## COMM domain-containing protein 3 (COMMD3) in Homo sapiens [Q9UBI1] (entries 1 to 240 of 480)

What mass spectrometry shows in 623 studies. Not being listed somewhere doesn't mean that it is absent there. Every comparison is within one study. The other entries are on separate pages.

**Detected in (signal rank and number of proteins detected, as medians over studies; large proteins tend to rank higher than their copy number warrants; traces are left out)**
• lung microvascular endothelial cells | rank 250 of 4600 (1 study)
• skin organoid epidermis | rank 790 of 7100 (1 study)
• colon cancer cells | rank 1100 of 6100 (1 study)
• iPSC-derived macrophages | rank 1200 of 6400 (2 studies, 740 to 1700)
• BT-20 cells | rank 1000 of 4000 (1 study)
• skin-derived mast cells | rank 1100 of 4100 (1 study)
• 2-cell embryo | rank 1300 of 6100 (1 study)
• endothelial colony forming cells | rank 1600 of 8300 (1 study)
• skull bone marrow | rank 1200 of 4300 (1 study)
• germinal vesicle oocytes | rank 1400 of 6000 (1 study)
• head and neck squamous cell carcinoma tumor | rank 1700 of 9200 (1 study)
• MDA-MB-415 cells | rank 1200 of 4000 (1 study)
• microglia | rank 1600 of 7200 (1 study)
• HMy2.C1R cells | rank 1700 of 7700 (1 study)
• SNU-423 cells | rank 1600 of 6600 (1 study)
• leukemic stem/progenitor cells | rank 1900 of 7800 (1 study)
• HCC1937 cells | rank 1300 of 4100 (1 study)
• cardiac organoids | rank 1600 of 5200 (2 studies, 1100 to 2100)
• telencephalic organoids | rank 1700 of 5900 (1 study)
• SaOS-2 cells | rank 1800 of 7000 (1 study)
• blastocyst | rank 1700 of 5800 (1 study)
• monocytes (Homo sapiens with Zika virus) | rank 1200 of 2800 (1 study)
• double-positive cells | rank 1700 of 5800 (1 study)
• NCI-H660 cells | rank 2200 of 9500 (1 study)
• mobilized peripheral blood CD34+ cells | rank 2100 of 8300 (1 study)
• Hep3B2.1-7 cells | rank 1900 of 6600 (1 study)
• infrarenal aorta | rank 1100 of 2300 (1 study)
• iPSC-derived cardiomyocytes | rank 1900 of 6400 (4 studies, 1400 to 7200)
• macrophages | rank 1500 of 3900 (1 study)
• lymphoma cell lines | rank 2300 of 9100 (1 study)
• patient-derived glioblastoma cells | rank 1600 of 4100 (1 study)
• kidney | rank 1500 of 3900 (3 studies, 1400 to 2400)
• neurons | rank 1900 of 5800 (1 study)
• AMO-1 cells | rank 1800 of 5300 (1 study)
• iPSC-derived microglia | rank 1400 of 3100 (3 studies, 910 to 4000)
• A549 cells (Homo sapiens with Influenza B virus) | rank 1900 of 5300 (1 study)
• cultured adipocytes | rank 2000 of 6000 (1 study)
• circulating osteoprogenitor cells | rank 1400 of 2900 (1 study)
• KGN cells | rank 1700 of 4200 (2 studies, 1600 to 1800)
• pericytes (Homo sapiens with Severe acute respiratory syndrome coronavirus 2) | rank 2100 of 6500 (1 study)
• pericytes (Homo sapiens with Human immunodeficiency virus 1 with Severe acute respiratory syndrome coronavirus 2) | rank 2100 of 6500 (1 study)
• brown adipocytes | rank 1500 of 3100 (1 study)
• glioblastoma cells | rank 2300 of 7200 (3 studies, 1900 to 3100)
• 143B cells | rank 1800 of 4500 (1 study)
• HGEK-16 gingival keratinocytes (Homo sapiens with Aggregatibacter aphrophilus with Aggregatibacter actinomycetemcomitans) | rank 1600 of 3300 (1 study)
• Kasumi-1 cells | rank 1800 of 4500 (1 study)
• aortic smooth muscle cells | rank 2000 of 5300 (1 study)
• vertebra bone marrow | rank 2000 of 5400 (1 study)
• HGEK-16 gingival keratinocytes (Homo sapiens with Aggregatibacter actinomycetemcomitans) | rank 1600 of 3300 (1 study)
• organotypic epidermis | rank 2300 of 6700 (1 study)
• HT-1080 cells | rank 2000 of 5000 (3 studies, 1800 to 3400)
• articular chondrocytes | rank 2400 of 7200 (1 study)
• SK-N-BE(2)-C cells | rank 1900 of 4700 (1 study)
• anterior lens capsule | rank 2100 of 5500 (1 study)
• HL-60 cells | rank 2100 of 5400 (3 studies, 2000 to 2600)
• pancreatic stellate cells | rank 1800 of 4200 (1 study)
• coronary artery endothelial cells | rank 2000 of 4700 (3 studies, 1200 to 2800)
• HGEK-16 gingival keratinocytes (Homo sapiens with Aggregatibacter aphrophilus) | rank 1600 of 3300 (1 study)
• cerebral organoids | rank 2400 of 6800 (3 studies, 1900 to 2800)
• EGI-1 cells | rank 2200 of 5800 (1 study)
• skeletal muscle myotubes | rank 1700 of 3300 (1 study)
• monocyte-derived macrophages | rank 2100 of 5000 (6 studies, 1200 to 2700)
• mature monocyte-derived dendritic cells (Homo sapiens with human herpesvirus 2) | rank 1800 of 3800 (1 study)
• occipital artery | rank 1900 of 4200 (1 study)
• HFFF-TERT fibroblasts (Homo sapiens with human cytomegalovirus) | rank 2200 of 5800 (1 study)
• differentiated neural progenitor cells | rank 2300 of 5900 (1 study)
• 1321N1 cells | rank 3100 of 11000 (1 study)
• trigeminal ganglion | rank 1400 of 2300 (1 study)
• pancreatic ductal adenocarcinoma xenograft (Homo sapiens with Mus musculus) | rank 1600 of 2800 (1 study)
• BeWo b30 cells | rank 1900 of 4000 (1 study)
• iris | rank 1600 of 2800 (1 study)
• dermal microvascular endothelial cells | rank 2400 of 6700 (2 studies, 2400 to 2500)
• monocyte-derived mature dendritic cells (Homo sapiens with Human alphaherpesvirus 1) | rank 1900 of 3900 (1 study)
• BE(2)-C cells | rank 2200 of 5400 (2 studies, 140 to 4300)
• vertebra | rank 2300 of 5700 (1 study)
• MM.1S cells | rank 2500 of 6800 (3 studies, 1400 to 2900)
• frontal cortex | rank 1900 of 3900 (2 studies, 1300 to 2500)
• exocrine pancreas parenchyma | rank 2300 of 5900 (1 study)
• mature monocyte-derived dendritic cells (Homo sapiens with human herpesvirus 1) | rank 1900 of 3800 (1 study)
• mitral valve | rank 1600 of 3000 (1 study)
• MV4-11 cells | rank 2500 of 6700 (3 studies, 1300 to 2800)
• dental pulp stem cells | rank 2000 of 4400 (1 study)
• OVCAR-8 cells | rank 2400 of 6000 (1 study)
• SK-OV-3 cells | rank 1800 of 3400 (4 studies, 940 to 2200)
• U2OS cells | rank 2500 of 6600 (13 studies, middle half 2100 to 2800)
• internal thoracic artery endothelial cells | rank 1700 of 3000 (1 study)
• skull | rank 2000 of 4200 (2 studies, 1200 to 2800)
• CD34+ bone marrow cells | rank 2000 of 4100 (1 study)
• myotubes | rank 2200 of 4800 (1 study)
• bone marrow mesenchymal progenitor cells | rank 1800 of 3500 (1 study)
• blood neutrophils | rank 2000 of 4000 (6 studies, 1500 to 3000)
• coronary artery smooth muscle cells | rank 1900 of 3600 (2 studies, 1600 to 2200)
• pancreatic duct-like organoids | rank 2000 of 4200 (1 study)
• peripheral blood AML blasts | rank 2300 of 5500 (1 study)
• Ramos cells | rank 2600 of 6600 (3 studies, 2500 to 4000)
• LUHMES cells | rank 2200 of 4700 (2 studies, 2100 to 2200)
• RPE1 cells | rank 2300 of 5100 (2 studies, 2100 to 2400)
• colon | rank 2100 of 4600 (2 studies, 1700 to 2500)
• iPSC-derived myoblasts | rank 2400 of 5700 (1 study)
• SNU-C5 cells (Homo sapiens with Escherichia coli) | rank 3000 of 9100 (1 study)
• C1R cells | rank 1500 of 2200 (1 study)
• bronchoalveolar lavage fluid | rank 2200 of 4600 (1 study)
• breast | rank 2700 of 7300 (1 study)
• MO3.13 cells | rank 1800 of 3200 (1 study)
• monocyte-derived mature dendritic cells (Homo sapiens with Human alphaherpesvirus 2) | rank 2000 of 3900 (1 study)
• HGEK-16 gingival keratinocytes | rank 1800 of 3100 (1 study)
• myospheres | rank 1600 of 2500 (1 study)
• Caki-2 cells | rank 1800 of 3300 (1 study)
• COR-L24 cells | rank 2900 of 8500 (1 study)
• sperm | rank 2300 of 5000 (3 studies, 1100 to 4100)
• Jurkat cells | rank 2600 of 6300 (14 studies, middle half 1600 to 3200)
• peripheral blood leukemia cells | rank 2400 of 5600 (3 studies, 1900 to 2500)
• induced neurons | rank 2700 of 6900 (4 studies, 1700 to 5000)
• MCF7 cells | rank 2600 of 6400 (14 studies, middle half 2200 to 4000)
• fibroblasts (Homo sapiens with human cytomegalovirus) | rank 2600 of 6600 (1 study)
• low-density neutrophils | rank 1800 of 3100 (1 study)
• H1299 cells | rank 2800 of 7300 (3 studies, 1600 to 4400)
• pelvis | rank 2400 of 5400 (1 study)
• monocytes | rank 1800 of 3000 (3 studies, 1300 to 2000)
• iPSC-derived dopaminergic neurons | rank 3000 of 8800 (1 study)
• colon goblet cells | rank 2700 of 6800 (1 study)
• DLD-1 cells | rank 3100 of 9300 (2 studies, 3100 to 3200)
• A549-ACE2 cells (Homo sapiens with Severe acute respiratory syndrome coronavirus 2) | rank 2400 of 5400 (2 studies, 2300 to 2500)
• monocyte-derived mature dendritic cells | rank 2000 of 3900 (1 study)
• hepatocyte-like cells | rank 1900 of 3300 (1 study)
• fibroblasts | rank 2700 of 6800 (3 studies, 2200 to 5200)
• bone marrow stromal stem cells | rank 2000 of 3700 (1 study)
• UM-UC-3 cells | rank 2100 of 4100 (2 studies, 1400 to 2900)
• aortic endothelial cells | rank 3100 of 8600 (1 study)
• A549-ACE2 cells (Homo sapiens with Severe acute respiratory syndrome-related coronavirus) | rank 2500 of 5700 (1 study)
• SNU-C5 cells | rank 3000 of 8000 (1 study)
• PC-3 cells | rank 2700 of 6600 (6 studies, 1800 to 4300)
• neutrophils | rank 1900 of 3200 (3 studies, 800 to 2100)
• dermal fibroblasts | rank 2500 of 5700 (5 studies, 1600 to 3900)
• pericytes | rank 2700 of 6500 (1 study)
• lymphoblastoid cells | rank 2000 of 3600 (2 studies, 1800 to 2200)
• A549-ACE2 cells | rank 2500 of 5400 (2 studies, 2400 to 2600)
• mature monocyte-derived dendritic cells | rank 2100 of 3800 (1 study)
• hTERT RPE-1 cells | rank 2800 of 7100 (3 studies, 2400 to 4000)
• medulloblastoma | rank 3000 of 7700 (2 studies, 2900 to 3000)
• lentoid bodies | rank 3100 of 8700 (1 study)
• cardiac endothelial cells | rank 3100 of 8400 (1 study)
• peripheral blood mononuclear cells | rank 2600 of 5900 (3 studies, 1900 to 3800)
• medulloblastoma tumor | rank 3100 of 8300 (1 study)
• lung tumor | rank 2200 of 4100 (2 studies, 1900 to 2400)
• LGG275 astrocytoma cells | rank 2500 of 5300 (1 study)
• HUVEC | rank 3100 of 8500 (3 studies, 1900 to 3900)
• pancreatic islets | rank 2800 of 6900 (1 study)
• HMEC-1 cells | rank 2000 of 3300 (1 study)
• MDA-MB-468 cells | rank 2600 of 5600 (3 studies, 2200 to 3600)
• T47D cells | rank 2600 of 5700 (4 studies, 1700 to 4500)
• OPM-2 cells | rank 3100 of 8100 (1 study)
• cartilage chondrocytes | rank 1900 of 3100 (1 study)
• HEK293T cells | rank 2700 of 6400 (24 studies, middle half 2300 to 3600)
• MOLM-13 cells | rank 2800 of 6600 (2 studies, 2400 to 3200)
• NBL-S cells | rank 2100 of 3900 (1 study)
• A549 cells (Homo sapiens with Severe acute respiratory syndrome coronavirus 2) | rank 2300 of 4500 (3 studies, 1800 to 3900)
• prostate tumor orthograft (Homo sapiens with Mus musculus) | rank 1900 of 3000 (1 study)
• MFM223 and MDA-MB-231 cells | rank 2900 of 6900 (1 study)
• RPMI-8226 cells | rank 2700 of 6200 (2 studies, 2500 to 2900)
• PSN1 cells | rank 3300 of 8900 (1 study)
• SK-MEL-147 cells | rank 3100 of 8000 (1 study)
• Flp-In 293 cells | rank 3000 of 7700 (1 study)
• visceral adipose tissue | rank 1700 of 2500 (1 study)
• brain | rank 2400 of 4700 (3 studies, 2300 to 3200)
• Huh7 cells | rank 3000 of 7400 (8 studies, middle half 2200 to 3900)
• MDA-MB-231-LM2 cells | rank 2600 of 5600 (1 study)
• Caki-1 cells | rank 2000 of 3400 (1 study)
• RCC4 cells | rank 2800 of 6300 (1 study)
• hepatic progenitor cells | rank 2000 of 3400 (1 study)
• MDA-MB-231 cells | rank 2700 of 6000 (14 studies, middle half 2100 to 4200)
• teratoma | rank 2100 of 3400 (1 study)
• blood outgrowth endothelial cells | rank 3200 of 8300 (1 study)
• HT-29 cells | rank 3400 of 9100 (3 studies, 1700 to 4400)
• temporal artery | rank 2300 of 4200 (1 study)
• bone marrow plasma cells | rank 2200 of 3900 (1 study)
• medulla oblongata | rank 1900 of 2900 (1 study)
• colorectal cancer organoids | rank 2800 of 6300 (2 studies, 2600 to 3000)
• T cells | rank 2400 of 4400 (3 studies, 1900 to 3600)
• Burkitt lymphoma tumor | rank 2500 of 4900 (1 study)
• SK-MEL-28 cells | rank 3700 of 11000 (1 study)
• kidney endothelial cells | rank 3300 of 8500 (1 study)
• Panc-1 cells | rank 2900 of 6600 (5 studies, 2500 to 3500)
• OCI-AML2 cells | rank 2400 of 4400 (1 study)
• cholangiocytes | rank 3100 of 7500 (1 study)
• LS180 cells | rank 3800 of 11000 (1 study)
• neural progenitor cells | rank 3100 of 7300 (3 studies, 1800 to 5000)
• SCaBER cells | rank 2700 of 5400 (1 study)
• SQ20B cells | rank 2100 of 3200 (1 study)
• prostate cancer organoids | rank 3100 of 7100 (1 study)
• CD8+ T cells | rank 2000 of 2900 (1 study)
• GAMG cells | rank 3000 of 6600 (1 study)
• SUM159PT cells | rank 2700 of 5600 (3 studies, 2200 to 3700)
• skin fibroblasts | rank 2600 of 5100 (4 studies, 2100 to 3600)
• endothelial cells | rank 2400 of 4300 (1 study)
• LS1034 cells | rank 3200 of 7900 (1 study)
• A431 cells | rank 3300 of 7900 (3 studies, 1800 to 4200)
• Expi293F cells | rank 2100 of 3400 (1 study)
• carotid atherosclerotic plaque | rank 2500 of 4400 (1 study)
• kidney organoids | rank 2200 of 3500 (1 study)
• kidney tubules | rank 2600 of 5000 (1 study)
• liver endothelial cells | rank 3400 of 8400 (1 study)
• nasal epithelium ALI culture (Homo sapiens with Severe acute respiratory syndrome coronavirus 2) | rank 2400 of 4300 (1 study)
• NLF cells | rank 2200 of 3600 (1 study)
• nasal epithelium ALI culture | rank 2400 of 4300 (1 study)
• skin | rank 2700 of 5200 (3 studies, 2100 to 3200)
• melanoma | rank 3200 of 7300 (3 studies, 3100 to 4000)
• QH cells | rank 2200 of 3500 (1 study)
• iPSC-derived midbrain dopaminergic neurons | rank 3100 of 6800 (2 studies, 3000 to 3100)
• MAST109 cells | rank 3500 of 8700 (1 study)
• fibroblasts (Homo sapiens with Human betaherpesvirus 5) | rank 3100 of 6900 (1 study)
• colon organoids | rank 3200 of 7500 (1 study)
• kidney cortex | rank 2900 of 6200 (1 study)
• jejunal mucosa | rank 3000 of 6400 (1 study)
• intestinal epithelial cell monolayers | rank 2800 of 5500 (1 study)
• brain endothelial cells | rank 3500 of 8500 (1 study)
• A673 cells | rank 3000 of 6300 (1 study)
• exocrine pancreas | rank 2900 of 5800 (2 studies)
• EBC-1 cells | rank 2700 of 5000 (2 studies, 1700 to 3600)
• HaCaT cells (Homo sapiens with Human alphaherpesvirus 1) | rank 2900 of 5800 (1 study)
• iPSC-derived podocytes | rank 2200 of 3400 (1 study)
• urinary bladder | rank 2600 of 4600 (1 study)
• lung endothelial cells | rank 3500 of 8500 (1 study)
• AML blasts | rank 2900 of 5800 (2 studies, 2200 to 3500)
• MCF7 and T47D cells | rank 3300 of 7400 (1 study)
• NB1 cells | rank 3500 of 8300 (2 studies, 3300 to 3600)
• paraganglioma | rank 2200 of 3500 (1 study)
• SK-BR-3 cells | rank 2900 of 5700 (2 studies)
• liver | rank 2700 of 4900 (13 studies, middle half 2200 to 3100)
• retinal pigment epithelium | rank 3200 of 7100 (1 study)
• DAOY cells | rank 2900 of 5900 (2 studies, 1900 to 4000)
• pancreatic stroma | rank 2800 of 5300 (1 study)
• MOLT-4 cells | rank 2700 of 5000 (1 study)
• hepatocyte spheroids | rank 2100 of 3100 (1 study)
• CD4+ CAR-T cells | rank 2800 of 5100 (1 study)
• A549 cells | rank 3200 of 6900 (17 studies, middle half 2800 to 3800)
• BLM cells | rank 3400 of 7700 (1 study)
• pancreatic neuroendocrine neoplasm | rank 3200 of 7000 (1 study)
• jejunal enteroids | rank 3200 of 6700 (1 study)
• H4 cells | rank 2800 of 5100 (1 study)